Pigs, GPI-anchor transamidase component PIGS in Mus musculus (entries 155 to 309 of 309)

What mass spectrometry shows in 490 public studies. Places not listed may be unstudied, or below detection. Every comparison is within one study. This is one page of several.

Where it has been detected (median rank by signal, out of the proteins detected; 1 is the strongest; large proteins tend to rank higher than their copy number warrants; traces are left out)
* thymus	#2800 of 7900 (2 studies, 2700 to 3000)
* colon	#2200 of 4800 (7 studies, 1900 to 2800)
* Y1 cells	#1900 of 3400 (1 study)
* brainstem	#2300 of 5000 (2 studies, 2200 to 2400)
* corpus callosum	#2400 of 5100 (2 studies, 2300 to 2400)
* cerebral cortex	#2600 of 6300 (9 studies, middle half 2100 to 3000)
* lymph node T cells	#2800 of 7000 (1 study)
* anterior presomitic mesoderm	#2900 of 7500 (1 study)
* pancreatic cancer cells	#2800 of 7100 (1 study)
* muscle satellite cells	#1700 of 2700 (1 study)
* γδT17 cells	#2600 of 6100 (1 study)
* embryonic cerebral cortex	#2600 of 6200 (2 studies, 2300 to 2900)
* spinal cord stem cell cultures	#2300 of 4900 (1 study)
* MEF cells	#2400 of 5100 (1 study)
* mesangial cells	#2000 of 3500 (1 study)
* glomerulus	#2400 of 5100 (2 studies, 2100 to 2700)
* hippocampal CA pyramidal cell layer	#2100 of 3800 (1 study)
* cortical neurons	#2600 of 5800 (6 studies, 1500 to 3700)
* thoracic aorta	#3000 of 7900 (1 study)
* marginal zone B cells	#2400 of 4900 (1 study)
* lung neutrophils	#2200 of 4000 (2 studies, 1900 to 2500)
* splenic marginal zone B cells	#2400 of 4900 (1 study)
* neural retina	#2700 of 6200 (2 studies, 2500 to 2900)
* cecum	#2200 of 4200 (1 study)
* lung	#2800 of 6300 (13 studies, middle half 2400 to 3200)
* glomerular endothelial cells	#2200 of 4000 (1 study)
* neocortex	#2500 of 5100 (1 study)
* lung tumor	#2500 of 5000 (2 studies, 2000 to 3000)
* somites	#3100 of 7500 (1 study)
* dentate gyrus	#2400 of 4700 (1 study)
* liver	#2700 of 5700 (48 studies, middle half 2300 to 3100)
* quadriceps muscle	#2300 of 4200 (2 studies, 2000 to 2700)
* bone marrow neutrophils	#2300 of 4000 (3 studies, 1600 to 2300)
* heart	#2500 of 4800 (13 studies, middle half 2100 to 3000)
* dentate gyrus granule cell layer	#2300 of 3700 (1 study)
* right ventricle	#2500 of 4800 (2 studies, 2100 to 3000)
* brain	#2800 of 5900 (26 studies, middle half 2400 to 3600)
* CGR8 cells	#2900 of 6000 (1 study)
* peritoneal mast cells	#2500 of 4700 (1 study)
* hippocampus	#2700 of 5400 (22 studies, middle half 2400 to 3100)
* blood basophils	#2300 of 3700 (1 study)
* brown adipose tissue	#2600 of 4700 (8 studies, middle half 2300 to 2800)
* KP-1 cells	#2300 of 3600 (1 study)
* neural stem cells	#3000 of 6500 (2 studies, 2600 to 3500)
* cardiomyocytes	#2900 of 5800 (2 studies, 2300 to 3400)
* NCU10K cells	#2300 of 3600 (1 study)
* soleus muscle	#2700 of 4900 (4 studies, 2100 to 3100)
* pre-B cells	#2100 of 3100 (1 study)
* posterior presomitic mesoderm	#3300 of 7400 (1 study)
* embryonic stem cells	#2800 of 5500 (16 studies, middle half 2300 to 3200)
* small cell lung cancer cells	#2900 of 5700 (1 study)
* skeletal muscle	#2500 of 4200 (6 studies, 2000 to 3700)
* gastrocnemius muscle	#2600 of 4700 (2 studies, 2400 to 2900)
* spinal cord	#2800 of 5300 (2 studies, 1900 to 3800)
* bone marrow pro/pre-B cells	#2500 of 4200 (1 study)
* kidney	#3000 of 5900 (16 studies, middle half 2500 to 3200)
* intestine	#3500 of 7800 (2 studies, 2500 to 4500)
* retina	#2700 of 4800 (7 studies, 1700 to 3800)
* cortical neurons (Mus musculus with West Nile virus)	#2800 of 4800 (1 study)
* iKras PDAC cells	#2900 of 5100 (1 study)
* BV-2 cells	#3200 of 6200 (3 studies, 2500 to 3400)
* left ventricle	#2800 of 4800 (3 studies, 2000 to 3100)
* back skin	#2400 of 3600 (1 study)
* ML-1 cells	#3400 of 7000 (1 study)
* gastruloids	#2900 of 5000 (1 study)
* fetal liver HSPCs	#2500 of 3800 (1 study)
* cortex	#3000 of 5400 (2 studies, 2800 to 3200)
* prefrontal cortex	#3200 of 6200 (3 studies, 2700 to 3300)
* nucleus pulposus	#2700 of 4300 (1 study)
* sublingual gland	#2600 of 3900 (1 study)
* cultured hippocampal neurons	#2800 of 4400 (1 study)
* KPK cells	#2500 of 3700 (1 study)
* E0771 cells	#3300 of 6000 (1 study)
* peritoneal exudate cells	#2900 of 4700 (1 study)
* preMegE bone marrow progenitors	#2800 of 4200 (1 study)
* paw skin	#3600 of 6900 (2 studies, 2800 to 4400)
* heart left ventricle	#3100 of 5100 (1 study)
* NSC-34 cells	#3500 of 6300 (1 study)
* pelvis	#3400 of 6100 (1 study)
* lung adenocarcinoma cells	#3200 of 5500 (1 study)
* muscle stem cells	#3300 of 5800 (2 studies, 3000 to 3700)
* mast cells	#3500 of 6600 (1 study)
* femur	#3500 of 6200 (1 study)
* forearm bone	#3500 of 6400 (1 study)
* sciatic nerve	#3800 of 7000 (3 studies, 3700 to 4800)
* striatum	#3600 of 6500 (5 studies, 2600 to 4600)
* calvaria	#3100 of 4600 (1 study)
* liver sinusoidal endothelial cells	#3900 of 6500 (1 study)
* N9 microglia	#3800 of 6300 (1 study)
* cortical astrocytes	#3900 of 6500 (1 study)
* pluripotent stem cells	#4300 of 7000 (1 study)
* kidney glomerulus	#5600 of 8800 (1 study)

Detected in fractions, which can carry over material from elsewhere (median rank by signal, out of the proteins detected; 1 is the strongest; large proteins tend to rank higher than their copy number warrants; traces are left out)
* adipocytes, extracellular vesicles	#230 of 1800 (1 study)
* B16-F10 cells, protein aggregates	#220 of 1400 (1 study)
* intestine, integral membranes	#330 of 1900 (1 study)
* placenta, extracellular vesicles	#280 of 1200 (1 study)
* spleen, integral membranes	#400 of 2200 (1 study)
* bone marrow, membranes	#860 of 8500 (1 study)
* J774 macrophages, light membranes	#550 of 3100 (1 study)
* brain, extracellular vesicles	#500 of 2100 (1 study)
* lung, integral membranes	#520 of 2200 (1 study)
* intestinal organoids, mitochondria	#600 of 2700 (1 study)
* lung, extracellular vesicles	#710 of 2600 (1 study)
* brain, membranes	#910 of 4300 (2 studies, 870 to 960)
* mesothelial cells, membranes	#1100 of 6000 (1 study)
* pancreas, soluble fraction	#910 of 4000 (1 study)
* brain, pericentric heterochromatin	#770 of 2800 (1 study)
* cortical neuron soma, soma	#1500 of 5800 (1 study)
* small intestinal epithelial cells, membranes	#1800 of 6400 (1 study)
* lung, nuclear extract	#2000 of 7400 (1 study)
* embryonic stem cells, nucleus	#1900 of 6700 (1 study)
* C2C12 cells, cytoplasm	#2000 of 6900 (1 study)
* brain microvessels, microvascular fragments	#2700 of 9100 (1 study)

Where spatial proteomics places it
* endoplasmic reticulum	cortical neurons, kidney, liver, tibialis anterior muscle
* endoplasmic reticulum and golgi apparatus	E14TG2a cells

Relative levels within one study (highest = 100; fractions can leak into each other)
* 4-cell embryo 100, 1-cell embryo 98, 2-cell embryo 98, metaphase II oocytes 88, down to blastocyst 32
* lung 100, kidney 74, spleen 39
* MII oocytes 100, late 2-cell embryo 94, 4-cell embryo 90, late 1-cell embryo 86, down to blastocyst 45
* cultured microglia 100, BV-2 cells 43, microglia 42
* dorsal root ganglion 100, sciatic nerve 48, dorsal spinal cord 42, paw skin 34
* fractions of neural stem cells: nucleus 100, whole 67, cytosol 12
* fractions of 4T1 cells: motile vesicles 100, 2800 g pellet 79, blebbisomes 63, large extracellular vesicles 22, down to small extracellular vesicles 3

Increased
* sorted CD45-intermediate B220-intermediate IgM-negative pro- and pre-B cell precursors from bone marrow of mice | leukemia with heterozygous mutant IL7R vs control pro/pre-B cells | 1.8× (n=3)
* sorted CD45-intermediate B220-intermediate IgM-negative pro- and pre-B cell precursors from bone marrow of mice | leukemia with homozygous mutant IL7R vs control pro/pre-B cells | 2× (n=3)
* primary CD4+ T cells from mice transduced with an empty vector | CD3/CD28 activation for 24 h vs non-stimulated, empty vector | 1.5× (n=4)
* primary CD4+ T cells from mice transduced with an empty vector | CD3/CD28 activation for 48 h vs non-stimulated, empty vector | 1.8× (n=4)
* EpCAM+ colonic epithelial cells sorted from distal colon of C57BL/6 mice | wild-type C. rodentium-attached cells (6 dpi) vs uninfected | 1.4× (n=3)
* EpCAM+ colonic epithelial cells sorted from distal colon of C57BL/6 mice | CRM12 C. rodentium-attached cells (6 dpi) vs uninfected | 1.4× (n=3)
* mouse embryonic fibroblasts and early iPSC colonies during reprogramming with Yamanaka factors | CYLD-deficient vs wild-type, day 4 of reprogramming | 1.6× (n=3)
* peptidisc membrane protein library from liver of mice | high-fat diet with ethanol in drinking water vs untreated | 7.1× (n=3)
* cytoplasmic fraction of livers from 3-month-old C57BL/6 mice | hepatocyte-specific Atg7 knockout vs control | 3.3×
* cytoplasmic fraction of livers from 3-month-old C57BL/6 mice | hepatocyte Atg7 knockout with p62 S351A vs control | 2.3×
* cytoplasmic fraction of livers from 3-month-old C57BL/6 mice | hepatocyte Atg7 knockout with p62 T352A vs control | 1.8×
* lung tissue of mice | bleomycin vs saline, in Vcan heterozygous mice | 1.6× (n=3)
* sorted male germ cells from mouse testis | zygotene vs leptotene spermatocytes | 2.1× (n=3)

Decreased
* blastocysts from C57BL/6J female x PWK/PhJ male mice, cultured in vitro from 8-cell embryos vs full-grown oocytes of C57BL/6J female mice | blastocyst vs full-grown oocyte | 3.1× (n=2)
* brain of C57BL/6J mice | 4 weeks vs 1 week of age | 1.6× (n=9)
* mouse embryonic stem cells (E14TG2a) differentiated towards epiblast-like cells | 72 h of epiblast-like cell induction vs untreated | 1.6× (n=4)
* Slc33a1 knockout KPK mouse lung cancer cells | Slc33a1 knockout with empty vector vs Slc33a1 cDNA add-back | 1.4× (n=3)
* whole lenses of postnatal day 30 C57BL/6J mice vs whole lenses of postnatal day 1 C57BL/6J mice | postnatal day 30 vs postnatal day 1, wild type | 1.6× (n=3)
* cytoplasmic fraction of livers from 3-month-old C57BL/6 mice | p62 T352A knock-in vs p62 wild type, both with hepatocyte Atg7 knockout | 1.8×
* mouse MH22a hepatoma cells | tirapazamine-resistant subline (kept in 5 µM tirapazamine) vs parental line | 1.3× (n=3)
* oocyte-like cells (mini-oocytes) induced in culture from mouse embryonic stem cells vs fully grown oocytes collected from ovaries of mice | 8F mini-oocytes (day 21) vs in vivo fully grown oocytes | 1.7× (n=3)
* superior mesenteric artery of 14-week-old mice | smooth muscle-specific LRP1 knockout vs wild type | 1.6× (n=4)

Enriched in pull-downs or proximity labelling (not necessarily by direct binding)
* Strep-Tactin pull-downs from short-term expanded primary CD4+ T cells of mice | CD5-OST pull-down vs wild-type control pull-down, not stimulated | 3.1× (n=3)

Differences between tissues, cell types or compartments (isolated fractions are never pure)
* extracellular vesicles from mouse 4T1 breast cancer cells | MoVes vs small EVs | 34× higher (n=3)
* extracellular vesicles from mouse 4T1 breast cancer cells | MoVes vs large EVs | 3.8× higher (n=3)
* Mus musculus | brain capillary fraction vs whole brain lysate | 1.6× higher (n=4)
* Mus musculus | isolated brain endothelial cells vs full brain tissue | 1.8× higher (n=4)
* Mus musculus | dorsal spinal cord vs dorsal root ganglia | 2.2× lower (n=6)
* mouse neural stem cells | nucleus vs cytosol | 7.4× higher (n=4)
* Mus musculus | pDC vs cDC1 | 2.3× higher (n=4)
* Mus musculus | podocytes vs endothelial cells | 1.7× higher (n=5)
* Mus musculus | epithelial cell-enriched fraction vs whole jejunum tissue | 1.7× higher (n=9)
* Mus musculus T-cell blasts | exosomes vs parental cell lysate | 2.4× lower (n=3)